sesB (ADP,ATP carrier protein), Drosophila melanogaster

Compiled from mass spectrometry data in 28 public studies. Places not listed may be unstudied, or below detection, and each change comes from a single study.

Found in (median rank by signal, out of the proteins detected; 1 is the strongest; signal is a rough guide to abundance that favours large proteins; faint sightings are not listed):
- flight muscle — #6 of 2200 (1 study)
- head — #10 of 4600 (4 studies, 3 to 16)
- whole body — #9 of 2500 (4 studies, 3 to 17)
- midgut — #13 of 1400 (3 studies, 8 to 26)
- prepupa — #33 of 6900 (1 study)
- larva — #31 of 5100 (2 studies, 24 to 38)
- male accessory gland — #24 of 1500 (1 study)
- S2R+ cells — #44 of 4200 (1 study)
- embryo — #29 of 1600 (1 study)
- female reproductive tract — #45 of 1700 (1 study)
- trachea — #43 of 700 (1 study)
- testis — #370 of 5700 (1 study)
- S2 cells (Drosophila melanogaster with Cricket paralysis virus) — #330 of 750 (2 studies, 19 to 640)
- S2 cells — #530 of 1400 (1 study)

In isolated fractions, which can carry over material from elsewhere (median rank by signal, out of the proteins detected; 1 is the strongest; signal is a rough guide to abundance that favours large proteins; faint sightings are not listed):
- S2 cells, lipid droplets — #4 of 4100 (1 study)
- L2-4 cells, final pellet — #8 of 3300 (1 study)
- Kc167 cells, nucleus — #9 of 3600 (1 study)
- brain, mitochondria — #8 of 2000 (1 study)
- embryo, nucleus — #14 of 3600 (1 study)
- L2-4 cells, membranes — #18 of 3900 (1 study)
- L2-4 cells, soluble nuclear extract — #27 of 3800 (1 study)
- L2-4 cells, chromatin — #74 of 3400 (1 study)
- L2-4 cells, cytoplasm — #150 of 3300 (1 study)
- embryo, nuclear matrix — #150 of 1300 (1 study)

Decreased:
- indirect flight muscles of adult Drosophila melanogaster | salm knockdown vs wild type | 5.2-fold (n=2)

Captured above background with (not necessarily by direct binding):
- anti-GFP pull-downs from 0-2 hour old Drosophila melanogaster embryos | GFP-Muskelin pull-down vs non-transgenic control pull-down | quantified only in GFP-Muskelin (n=2)
- NeutrAvidin pull-downs of biotinylated proteins from fat body of Drosophila melanogaster larvae 0 h after wing imaginal disc ablation | Golgi Mgat2-TurboID vs cytosolic V5-TurboID labeling | 2.7-fold (n=3)

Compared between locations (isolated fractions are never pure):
- Drosophila melanogaster | jump muscle vs flight muscle | 17-fold lower (n=2)